**Xenopus laevis psmc3-a 26S proteasome regulatory subunit 6A-A**

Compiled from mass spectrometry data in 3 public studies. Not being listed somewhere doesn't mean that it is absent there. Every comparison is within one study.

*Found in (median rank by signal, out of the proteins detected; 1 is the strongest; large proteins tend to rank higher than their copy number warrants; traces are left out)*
animal cap blastomeres | rank 430 of 740 (1 study)
oocytes | rank 2200 of 5100 (1 study)

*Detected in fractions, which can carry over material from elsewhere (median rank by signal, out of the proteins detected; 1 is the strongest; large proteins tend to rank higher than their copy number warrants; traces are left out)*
D11 blastomere, aspirated subcellular portion | rank 250 of 1200 (1 study)